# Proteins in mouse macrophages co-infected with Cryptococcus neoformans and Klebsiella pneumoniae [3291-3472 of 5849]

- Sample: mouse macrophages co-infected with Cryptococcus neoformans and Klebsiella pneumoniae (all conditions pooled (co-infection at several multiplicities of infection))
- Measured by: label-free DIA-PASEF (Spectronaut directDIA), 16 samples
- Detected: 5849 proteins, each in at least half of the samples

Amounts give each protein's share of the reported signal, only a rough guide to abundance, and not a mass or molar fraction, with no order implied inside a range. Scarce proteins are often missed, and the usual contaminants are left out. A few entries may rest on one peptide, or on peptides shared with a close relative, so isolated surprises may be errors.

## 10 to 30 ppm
{"Gene": "Abhd16a", "Protein": "Phosphatidylserine lipase ABHD16A", "Matched species": "Mus musculus"}
{"Gene": "Acot8", "Protein": "Acyl-coenzyme A thioesterase 8", "Matched species": "Mus musculus"}
{"Gene": "Acsl1", "Protein": "Long-chain-fatty-acid--CoA ligase 1", "Matched species": "Mus musculus"}
{"Gene": "Actr5", "Protein": "Actin-related protein 5", "Matched species": "Mus musculus"}
{"Gene": "Adam10", "Protein": "Disintegrin and metalloproteinase domain-containing protein 10", "Matched species": "Mus musculus"}
{"Gene": "Agfg2", "Protein": "Arf-GAP domain and FG repeat-containing protein 2", "Matched species": "Mus musculus"}
{"Gene": "Ahcyl1", "Protein": "S-adenosylhomocysteine hydrolase-like protein 1", "Matched species": "Mus musculus"}
{"Gene": "Ahsa2", "Protein": "Activator of 90 kDa heat shock protein ATPase homolog 2", "Matched species": "Mus musculus"}
{"Gene": "Akr1e2", "Protein": "1,5-anhydro-D-fructose reductase", "Matched species": "Mus musculus"}
{"Gene": "Anln", "Protein": "Anillin", "Matched species": "Mus musculus"}
{"Gene": "Apobec1", "Protein": "C->U-editing enzyme APOBEC-1", "Matched species": "Mus musculus"}
{"Gene": "Appl2", "Protein": "DCC-interacting protein 13-beta", "Matched species": "Mus musculus"}
{"Gene": "Arg1", "Protein": "Arginase-1", "Matched species": "Mus musculus"}
{"Gene": "Asap1", "Protein": "Arf-GAP with SH3 domain, ANK repeat and PH domain-containing protein 1", "Matched species": "Mus musculus"}
{"Gene": "Asxl2", "Protein": "Putative Polycomb group protein ASXL2", "Matched species": "Mus musculus"}
{"Gene": "Atg13", "Protein": "Autophagy-related protein 13", "Matched species": "Mus musculus"}
{"Gene": "Atrx", "Protein": "Transcriptional regulator ATRX", "Matched species": "Mus musculus"}
{"Gene": "Bacc1", "Protein": "BPTF-associated chromatin complex component 1", "Matched species": "Mus musculus"}
{"Gene": "Baiap2", "Protein": "BAR/IMD domain-containing adapter protein 2", "Matched species": "Mus musculus"}
{"Gene": "Camkk2", "Protein": "Calcium/calmodulin-dependent protein kinase kinase 2", "Matched species": "Mus musculus"}
{"Gene": "Carnmt1", "Protein": "Carnosine N-methyltransferase", "Matched species": "Mus musculus"}
{"Gene": "Ccdc47", "Protein": "PAT complex subunit CCDC47", "Matched species": "Mus musculus"}
{"Gene": "Cdc45", "Protein": "Cell division control protein 45 homolog", "Matched species": "Mus musculus"}
{"Gene": "Chd1", "Protein": "Chromodomain-helicase-DNA-binding protein 1", "Matched species": "Mus musculus"}
{"Gene": "Cisd2", "Protein": "CDGSH iron-sulfur domain-containing protein 2", "Matched species": "Mus musculus"}
{"Gene": "Cmtr1", "Protein": "Cap-specific mRNA (nucleoside-2'-O-)-methyltransferase 1", "Matched species": "Mus musculus"}
{"Gene": "CNB05380", "Protein": "Suppressor of initiator codon mutations, putative", "Matched species": "Cryptococcus neoformans"}
{"Gene": "CNC02530", "Protein": "Expressed protein", "Matched species": "Cryptococcus neoformans"}
{"Gene": "CND00040", "Protein": "Transketolase, putative", "Matched species": "Cryptococcus neoformans"}
{"Gene": "CNE03060", "Protein": "60S ribosomal protein L6", "Matched species": "Cryptococcus neoformans"}
{"Gene": "CNF00670", "Protein": "Structural constituent of ribosome, putative", "Matched species": "Cryptococcus neoformans"}
{"Gene": "CNG02630", "Protein": "Rho1 GTPase", "Matched species": "Cryptococcus neoformans"}
{"Gene": "CNH00140", "Protein": "Rho small monomeric GTPase, putative", "Matched species": "Cryptococcus neoformans"}
{"Gene": "CNH02040", "Protein": "60S ribosomal protein L8", "Matched species": "Cryptococcus neoformans"}
{"Gene": "CNI01620", "Protein": "Uncharacterized protein", "Matched species": "Cryptococcus neoformans"}
{"Gene": "CNK00920", "Protein": "Uncharacterized protein", "Matched species": "Cryptococcus neoformans"}
{"Gene": "Cnot3", "Protein": "CCR4-NOT transcription complex subunit 3", "Matched species": "Mus musculus"}
{"Gene": "Cog2", "Protein": "Conserved oligomeric Golgi complex subunit 2", "Matched species": "Mus musculus"}
{"Gene": "Csf1r", "Protein": "Macrophage colony-stimulating factor 1 receptor", "Matched species": "Mus musculus"}
{"Gene": "Ctcf", "Protein": "Transcriptional repressor CTCF", "Matched species": "Mus musculus"}
{"Gene": "Ctu2", "Protein": "Cytoplasmic tRNA 2-thiolation protein 2", "Matched species": "Mus musculus"}
{"Gene": "Cxxc1", "Protein": "CXXC-type zinc finger protein 1", "Matched species": "Mus musculus"}
{"Gene": "Cyc1", "Protein": "Cytochrome c1, heme protein, mitochondrial", "Matched species": "Mus musculus"}
{"Gene": "Dck", "Protein": "Deoxycytidine kinase", "Matched species": "Mus musculus"}
{"Gene": "Dctn6", "Protein": "Dynactin subunit 6", "Matched species": "Mus musculus"}
{"Gene": "Ddx49", "Protein": "Probable ATP-dependent RNA helicase DDX49", "Matched species": "Mus musculus"}
{"Gene": "Dhx36", "Protein": "ATP-dependent DNA/RNA helicase DHX36", "Matched species": "Mus musculus"}
{"Gene": "Dnajb4", "Protein": "DnaJ homolog subfamily B member 4", "Matched species": "Mus musculus"}
{"Gene": "Dok1", "Protein": "Docking protein 1", "Matched species": "Mus musculus"}
{"Gene": "Dpcd", "Protein": "Protein DPCD", "Matched species": "Mus musculus"}
{"Gene": "Dynlt1", "Protein": "Dynein light chain Tctex-type 1", "Matched species": "Mus musculus"}
{"Gene": "Ebp", "Protein": "3-beta-hydroxysteroid-Delta(8),Delta(7)-isomerase", "Matched species": "Mus musculus"}
{"Gene": "Ecsit", "Protein": "Evolutionarily conserved signaling intermediate in Toll pathway, mitochondrial", "Matched species": "Mus musculus"}
{"Gene": "Eif1ax", "Protein": "Eukaryotic translation initiation factor 1A, X-chromosomal", "Matched species": "Mus musculus"}
{"Gene": "Ero1b", "Protein": "ERO1-like protein beta", "Matched species": "Mus musculus"}
{"Gene": "Fam107b", "Protein": "Protein FAM107B", "Matched species": "Mus musculus"}
{"Gene": "Fam3c", "Protein": "Protein FAM3C", "Matched species": "Mus musculus"}
{"Gene": "Fcgr4", "Protein": "Low affinity immunoglobulin gamma Fc region receptor III-A", "Matched species": "Mus musculus"}
{"Gene": "Fsaf1", "Protein": "40S small subunit processome assembly factor 1", "Matched species": "Mus musculus"}
{"Gene": "Gas7", "Protein": "Growth arrest-specific protein 7", "Matched species": "Mus musculus"}
{"Gene": "Gda", "Protein": "Guanine deaminase", "Matched species": "Mus musculus"}
{"Gene": "Gnptg", "Protein": "N-acetylglucosamine-1-phosphotransferase subunit gamma", "Matched species": "Mus musculus"}
{"Gene": "Gorasp2", "Protein": "Golgi reassembly-stacking protein 2", "Matched species": "Mus musculus"}
{"Gene": "Grpel2", "Protein": "GrpE protein homolog 2, mitochondrial", "Matched species": "Mus musculus"}
{"Gene": "Gtf2e1", "Protein": "General transcription factor IIE subunit 1", "Matched species": "Mus musculus"}
{"Gene": "Gtf3c1", "Protein": "General transcription factor 3C polypeptide 1", "Matched species": "Mus musculus"}
{"Gene": "H1-0", "Protein": "Histone H1.0", "Matched species": "Mus musculus"}
{"Gene": "Iah1", "Protein": "Isoamyl acetate-hydrolyzing esterase 1 homolog", "Matched species": "Mus musculus"}
{"Gene": "Iba57", "Protein": "Iron-sulfur cluster assembly factor IBA57, mitochondrial", "Matched species": "Mus musculus"}
{"Gene": "Ifi202", "Protein": "Interferon-activable protein 202", "Matched species": "Mus musculus"}
{"Gene": "Il1a", "Protein": "Interleukin-1 alpha", "Matched species": "Mus musculus"}
{"Gene": "Ints3", "Protein": "Integrator complex subunit 3", "Matched species": "Mus musculus"}
{"Gene": "Ints5", "Protein": "Integrator complex subunit 5", "Matched species": "Mus musculus"}
{"Gene": "Irf2bp1", "Protein": "Interferon regulatory factor 2-binding protein 1", "Matched species": "Mus musculus"}
{"Gene": "Itgb5", "Protein": "Integrin beta-5", "Matched species": "Mus musculus"}
{"Gene": "Kdm2a", "Protein": "Lysine-specific demethylase 2A", "Matched species": "Mus musculus"}
{"Gene": "Kntc1", "Protein": "Kinetochore-associated protein 1", "Matched species": "Mus musculus"}
{"Gene": "KPN_04635", "Protein": "Cytoplasmic protein", "Matched species": "Klebsiella pneumoniae"}
{"Gene": "Luc7l2", "Protein": "Putative RNA-binding protein Luc7-like 2", "Matched species": "Mus musculus"}
{"Gene": "Lxn", "Protein": "Latexin", "Matched species": "Mus musculus"}
{"Gene": "M6pr", "Protein": "Cation-dependent mannose-6-phosphate receptor", "Matched species": "Mus musculus"}
{"Gene": "Mafg", "Protein": "Transcription factor MafG", "Matched species": "Mus musculus"}
{"Gene": "Malsu1", "Protein": "Mitochondrial assembly of ribosomal large subunit protein 1", "Matched species": "Mus musculus"}
{"Gene": "Man1a2", "Protein": "Mannosyl-oligosaccharide 1,2-alpha-mannosidase IB", "Matched species": "Mus musculus"}
{"Gene": "Man2b2", "Protein": "Epididymis-specific alpha-mannosidase", "Matched species": "Mus musculus"}
{"Gene": "Man2c1", "Protein": "Alpha-mannosidase 2C1", "Matched species": "Mus musculus"}
{"Gene": "Map3k20", "Protein": "Mitogen-activated protein kinase kinase kinase 20", "Matched species": "Mus musculus"}
{"Gene": "Med10", "Protein": "Mediator of RNA polymerase II transcription subunit 10", "Matched species": "Mus musculus"}
{"Gene": "Med25", "Protein": "Mediator of RNA polymerase II transcription subunit 25", "Matched species": "Mus musculus"}
{"Gene": "Mepce", "Protein": "7SK snRNA methylphosphate capping enzyme", "Matched species": "Mus musculus"}
{"Gene": "Mib1", "Protein": "E3 ubiquitin-protein ligase MIB1", "Matched species": "Mus musculus"}
{"Gene": "Mob2", "Protein": "MOB kinase activator 2", "Matched species": "Mus musculus"}
{"Gene": "Mrpl3", "Protein": "Large ribosomal subunit protein uL3m", "Matched species": "Mus musculus"}
{"Gene": "Mrps35", "Protein": "Small ribosomal subunit protein mS35", "Matched species": "Mus musculus"}
{"Gene": "Mtmr6", "Protein": "Phosphatidylinositol-3,5-bisphosphate 3-phosphatase MTMR6", "Matched species": "Mus musculus"}
{"Gene": "Mtpap", "Protein": "Poly(A) RNA polymerase, mitochondrial", "Matched species": "Mus musculus"}
{"Gene": "Mycbp", "Protein": "c-Myc-binding protein", "Matched species": "Mus musculus"}
{"Gene": "Naa10", "Protein": "N-alpha-acetyltransferase 10", "Matched species": "Mus musculus"}
{"Gene": "Ndc80", "Protein": "Kinetochore protein NDC80 homolog", "Matched species": "Mus musculus"}
{"Gene": "Ndufs6", "Protein": "NADH dehydrogenase [ubiquinone] iron-sulfur protein 6, mitochondrial", "Matched species": "Mus musculus"}
{"Gene": "Nfs1", "Protein": "Cysteine desulfurase", "Matched species": "Mus musculus"}
{"Gene": "Nfyb", "Protein": "Nuclear transcription factor Y subunit beta", "Matched species": "Mus musculus"}
{"Gene": "Ngdn", "Protein": "Neuroguidin", "Matched species": "Mus musculus"}
{"Gene": "Nhp2", "Protein": "H/ACA ribonucleoprotein complex subunit 2", "Matched species": "Mus musculus"}
{"Gene": "Nktr", "Protein": "NK-tumor recognition protein", "Matched species": "Mus musculus"}
{"Gene": "Nrbp1", "Protein": "Nuclear receptor-binding protein", "Matched species": "Mus musculus"}
{"Gene": "Nudt14", "Protein": "Uridine diphosphate glucose pyrophosphatase NUDT14", "Matched species": "Mus musculus"}
{"Gene": "Nufip1", "Protein": "FMR1-interacting protein NUFIP1", "Matched species": "Mus musculus"}
{"Gene": "Nup42", "Protein": "Nucleoporin NUP42", "Matched species": "Mus musculus"}
{"Gene": "Nup43", "Protein": "Nucleoporin Nup43", "Matched species": "Mus musculus"}
{"Gene": "Osbpl11", "Protein": "Oxysterol-binding protein-related protein 11", "Matched species": "Mus musculus"}
{"Gene": "Osbpl3", "Protein": "Oxysterol-binding protein-related protein 3", "Matched species": "Mus musculus"}
{"Gene": "Pak1", "Protein": "Serine/threonine-protein kinase PAK 1", "Matched species": "Mus musculus"}
{"Gene": "Parp12", "Protein": "Protein mono-ADP-ribosyltransferase PARP12", "Matched species": "Mus musculus"}
{"Gene": "Pclaf", "Protein": "PCNA-associated factor", "Matched species": "Mus musculus"}
{"Gene": "Phf10", "Protein": "PHD finger protein 10", "Matched species": "Mus musculus"}
{"Gene": "Phf23", "Protein": "PHD finger protein 23", "Matched species": "Mus musculus"}
{"Gene": "Phrf1", "Protein": "PHD and RING finger domain-containing protein 1", "Matched species": "Mus musculus"}
{"Gene": "Phykpl", "Protein": "5-phosphohydroxy-L-lysine phospho-lyase", "Matched species": "Mus musculus"}
{"Gene": "Pigk", "Protein": "GPI-anchor transamidase", "Matched species": "Mus musculus"}
{"Gene": "Pik3cd", "Protein": "Phosphatidylinositol 4,5-bisphosphate 3-kinase catalytic subunit delta isoform", "Matched species": "Mus musculus"}
{"Gene": "Pik3r4", "Protein": "Phosphoinositide 3-kinase regulatory subunit 4", "Matched species": "Mus musculus"}
{"Gene": "Pip4k2c", "Protein": "Phosphatidylinositol 5-phosphate 4-kinase type-2 gamma", "Matched species": "Mus musculus"}
{"Gene": "Plekho1", "Protein": "Pleckstrin homology domain-containing family O member 1", "Matched species": "Mus musculus"}
{"Gene": "Plrg1", "Protein": "Pleiotropic regulator 1", "Matched species": "Mus musculus"}
{"Gene": "Polr1e", "Protein": "DNA-directed RNA polymerase I subunit RPA49", "Matched species": "Mus musculus"}
{"Gene": "Polr3f", "Protein": "DNA-directed RNA polymerase III subunit RPC6", "Matched species": "Mus musculus"}
{"Gene": "Polrmt", "Protein": "DNA-directed RNA polymerase, mitochondrial", "Matched species": "Mus musculus"}
{"Gene": "Pou2f1", "Protein": "POU domain, class 2, transcription factor 1", "Matched species": "Mus musculus"}
{"Gene": "Ppp1r21", "Protein": "Protein phosphatase 1 regulatory subunit 21", "Matched species": "Mus musculus"}
{"Gene": "Ppwd1", "Protein": "Peptidylprolyl isomerase domain and WD repeat-containing protein 1", "Matched species": "Mus musculus"}
{"Gene": "Prag1", "Protein": "Inactive tyrosine-protein kinase PRAG1", "Matched species": "Mus musculus"}
{"Gene": "Pstpip1", "Protein": "Proline-serine-threonine phosphatase-interacting protein 1", "Matched species": "Mus musculus"}
{"Gene": "Ptgs2", "Protein": "Prostaglandin G/H synthase 2", "Matched species": "Mus musculus"}
{"Gene": "Ptp4a2", "Protein": "Protein tyrosine phosphatase type IVA 2", "Matched species": "Mus musculus"}
{"Gene": "Pts", "Protein": "6-pyruvoyl tetrahydrobiopterin synthase", "Matched species": "Mus musculus"}
{"Gene": "Q80WR5", "Protein": "UPF0688 protein C1orf174 homolog", "Matched species": "Mus musculus"}
{"Gene": "Rab34", "Protein": "Ras-related protein Rab-34", "Matched species": "Mus musculus"}
{"Gene": "Racgap1", "Protein": "Rac GTPase-activating protein 1", "Matched species": "Mus musculus"}
{"Gene": "Rad1", "Protein": "Cell cycle checkpoint protein RAD1", "Matched species": "Mus musculus"}
{"Gene": "Rbbp6", "Protein": "E3 ubiquitin-protein ligase RBBP6", "Matched species": "Mus musculus"}
{"Gene": "Rdh14", "Protein": "Retinol dehydrogenase 14", "Matched species": "Mus musculus"}
{"Gene": "rplL", "Protein": "Large ribosomal subunit protein bL12", "Matched species": "Klebsiella pneumoniae"}
{"Gene": "Rsl24d1", "Protein": "Probable ribosome biogenesis protein RLP24", "Matched species": "Mus musculus"}
{"Gene": "Rsrc1", "Protein": "Serine/Arginine-related protein 53", "Matched species": "Mus musculus"}
{"Gene": "Saa3", "Protein": "Serum amyloid A-3 protein", "Matched species": "Mus musculus"}
{"Gene": "Scaf8", "Protein": "SR-related and CTD-associated factor 8", "Matched species": "Mus musculus"}
{"Gene": "Senp1", "Protein": "Sentrin-specific protease 1", "Matched species": "Mus musculus"}
{"Gene": "Sirt1", "Protein": "NAD-dependent protein deacetylase sirtuin-1", "Matched species": "Mus musculus"}
{"Gene": "Slc12a9", "Protein": "Solute carrier family 12 member 9", "Matched species": "Mus musculus"}
{"Gene": "Slc9a8", "Protein": "Sodium/hydrogen exchanger 8", "Matched species": "Mus musculus"}
{"Gene": "Slfn9", "Protein": "Schlafen family member 9", "Matched species": "Mus musculus"}
{"Gene": "Smyd3", "Protein": "Histone-lysine N-methyltransferase SMYD3", "Matched species": "Mus musculus"}
{"Gene": "Snap23", "Protein": "Synaptosomal-associated protein 23", "Matched species": "Mus musculus"}
{"Gene": "Sntb2", "Protein": "Beta-2-syntrophin", "Matched species": "Mus musculus"}
{"Gene": "Snx18", "Protein": "Sorting nexin-18", "Matched species": "Mus musculus"}
{"Gene": "Stx6", "Protein": "Syntaxin-6", "Matched species": "Mus musculus"}
{"Gene": "Svil", "Protein": "Supervillin", "Matched species": "Mus musculus"}
{"Gene": "Syne1", "Protein": "Nesprin-1", "Matched species": "Mus musculus"}
{"Gene": "Szrd1", "Protein": "SUZ RNA-binding domain-containing", "Matched species": "Mus musculus"}
{"Gene": "Taf12", "Protein": "Transcription initiation factor TFIID subunit 12", "Matched species": "Mus musculus"}
{"Gene": "Taf7", "Protein": "Transcription initiation factor TFIID subunit 7", "Matched species": "Mus musculus"}
{"Gene": "Tamm41", "Protein": "Phosphatidate cytidylyltransferase, mitochondrial", "Matched species": "Mus musculus"}
{"Gene": "Tfdp1", "Protein": "Transcription factor Dp-1", "Matched species": "Mus musculus"}
{"Gene": "Thg1l", "Protein": "Probable tRNA(His) guanylyltransferase", "Matched species": "Mus musculus"}
{"Gene": "Timm29", "Protein": "Mitochondrial import inner membrane translocase subunit Tim29", "Matched species": "Mus musculus"}
{"Gene": "Tmem209", "Protein": "Transmembrane protein 209", "Matched species": "Mus musculus"}
{"Gene": "Trmt6", "Protein": "tRNA (adenine(58)-N(1))-methyltransferase non-catalytic subunit TRM6", "Matched species": "Mus musculus"}
{"Gene": "Trmu", "Protein": "Mitochondrial tRNA-specific 2-thiouridylase 1", "Matched species": "Mus musculus"}
{"Gene": "Ttc27", "Protein": "Tetratricopeptide repeat protein 27", "Matched species": "Mus musculus"}
{"Gene": "Uap1", "Protein": "UDP-N-acetylhexosamine pyrophosphorylase", "Matched species": "Mus musculus"}
{"Gene": "Ubl5", "Protein": "Ubiquitin-like protein 5", "Matched species": "Mus musculus"}
{"Gene": "Use1", "Protein": "Vesicle transport protein USE1", "Matched species": "Mus musculus"}
{"Gene": "Vps52", "Protein": "Vacuolar protein sorting-associated protein 52 homolog", "Matched species": "Mus musculus"}
{"Gene": "Vps53", "Protein": "Vacuolar protein sorting-associated protein 53 homolog", "Matched species": "Mus musculus"}
{"Gene": "Vrk2", "Protein": "Serine/threonine-protein kinase VRK2", "Matched species": "Mus musculus"}
{"Gene": "Wasl", "Protein": "Actin nucleation-promoting factor WASL", "Matched species": "Mus musculus"}
{"Gene": "Xylb", "Protein": "Xylulose kinase", "Matched species": "Mus musculus"}
{"Gene": "Zdhhc20", "Protein": "Palmitoyltransferase ZDHHC20", "Matched species": "Mus musculus"}
{"Gene": "Znf280c", "Protein": "Zinc finger protein 280C", "Matched species": "Mus musculus"}
{"Gene": "Znf638", "Protein": "Zinc finger protein 638", "Matched species": "Mus musculus"}
{"Gene": "Znhit2", "Protein": "Zinc finger HIT domain-containing protein 2", "Matched species": "Mus musculus"}